Thioredoxin domain-containing protein (LOC123080877) in Triticum aestivum

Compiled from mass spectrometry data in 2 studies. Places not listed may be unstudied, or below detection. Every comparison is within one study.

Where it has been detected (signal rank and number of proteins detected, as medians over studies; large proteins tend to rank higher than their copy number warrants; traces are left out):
  leaf	#2300 of 4100 (1 study)
  root	#3100 of 6100 (1 study)

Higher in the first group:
  drought (20% PEG-6000, 8 days) vs control, in leaves of hydroponically grown wheat seedlings (cultivar Leningradskaya 6): 1.3× (n=3)